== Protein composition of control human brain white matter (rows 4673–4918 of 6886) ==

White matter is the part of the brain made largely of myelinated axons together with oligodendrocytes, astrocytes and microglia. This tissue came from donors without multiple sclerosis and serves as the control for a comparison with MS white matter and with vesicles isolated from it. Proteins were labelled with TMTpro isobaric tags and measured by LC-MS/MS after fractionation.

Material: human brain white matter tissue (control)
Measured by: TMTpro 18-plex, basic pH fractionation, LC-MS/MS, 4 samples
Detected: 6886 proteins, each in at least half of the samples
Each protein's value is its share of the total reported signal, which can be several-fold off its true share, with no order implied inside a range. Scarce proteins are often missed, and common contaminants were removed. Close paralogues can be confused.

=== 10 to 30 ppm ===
Aminomethyltransferase (A0A1B0GUH1)
ABCC5
ABLIM3
ACAP3
ACOX2
ADARB1
ADISSP
AJAP1
AKT2
AMACR
AMBP
ANKRD34A
AP4M1
ARIH2
ARMCX2
ASPHD1
ATP11A
BORCS6
BRD3
BRINP3
C1S
C6orf136
CBX5
CCK
CDC16
CDK6
CDKN1B
CDKN2C
CDR2L
CEP295NL
CFAP20
CFAP36
CFI
CHMP7
CLNS1A
CNN2
CNNM2
CNST
COG1
COG3
COG5
CREBBP
CSMD2
CTSA
CYP27A1
CYP4F11
CYP4X1
DAPK3
DCUN1D2
DDRGK1
DDX21
DHRS1
DMWD
EIF2AK4
ELAVL3
ELMOD1
ELN
ELP4
ELP6
EPB41L4B
EXOSC2
FAM185A
FAM210A
FAT3
FBXL15
FBXO22
FDX1
FGF2
FHIP1B
FIP1L1
GABRA4
GABRB1
GARNL3
GATD1
GDPGP1
GFER
GLS2
GMEB1
GPRASP2
GPT2
H3-7
HECA
HMOX1
HRG
HSPB8
IGHV4-34
IK
IKBKB
IL1RAPL1
INPP5K
ISLR
ITGAM
ITGAX
ITGB5
IVNS1ABP
IWS1
JOSD2
JPH1
KANK2
KBTBD3
KCNA4
KCNC1
KCNC2
KCND2
KHK
LARP6
LEMD2
LIN7B
LRFN3
LSG1
MAGT1
MAP3K10
MBNL1
MCRIP1
MCUR1
MDN1
MERTK
MFN1
MGRN1
MOCS2
MPP3
MRPL23
MRPL24
MRPL28
MRPL50
MRPS11
MRPS26
MSRB2
MT2A
NCBP2
NDUFAF5
NFAT5
NFIX
NFX1
NLGN1
NOC2L
NOC4L
NOLC1
NPRL2
NPRL3
NT5C3B
NUBP2
NUDT14
OTUD7A
PARD3
PCBD2
PCBP3
PCDH17
PCYT1A
PDCL3
PHKA2
PHYHD1
PHYKPL
PIH1D1
PIP4P1
PIP5KL1
PLEKHM2
PNMA8B
POFUT1
POGZ
POLR2C
PORCN
POTEJ
PPP1R12C
PPP2R2C
PPP2R2D
PPP4C
PRKAB1
PRRT1
PSMG2
PSPH
RAB15
RAB37
RAB40B
RAB9A
RABEPK
RANBP3
RBFOX3
RBM12B
RCBTB1
RGS20
RHAG
RIT2
RMDN2
RMND5A
RNASE1
RNASEL
RNF11
RNF170
RTN2
SANBR
SAP18
SCN3B
SEH1L
SEPHS1
SEPHS2
SERAC1
SETD7
SEZ6L
SH2D3C
SIRT3
SLC22A5
SLC25A14
SLC39A11
SLC5A3
SMPD3
SNX13
SOS2
SPAG1
SPCS3
SPEG
STX2
SUPV3L1
TANGO2
TBC1D1
TEX10
TFCP2
THADA
THTPA
TLCD4
TMED1
TMEM121B
TMEM63B
TMEM70
TMEM87A
TNFRSF21
TRAF6
TRAFD1
TRUB1
TTC4
TXNL4A
UBC
UBE2H
UBR3
UFM1
ULK1
UNC5C
UNK
USP33
VAV2
VPS9D1
WHRN
WWOX
XKR4
ZC3H14
ZNF428